Title: Neurospora crassa NCU01170 – AMP-dependent synthetase/ligase domain-containing protein

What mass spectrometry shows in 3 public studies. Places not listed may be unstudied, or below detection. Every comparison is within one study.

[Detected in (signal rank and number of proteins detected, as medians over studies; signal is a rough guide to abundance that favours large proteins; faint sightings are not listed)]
  conidia; #860 of 3600 (1 study)
  mycelium; #900 of 3600 (1 study)
  cultured cells; #990 of 3200 (2 studies, 940 to 1000)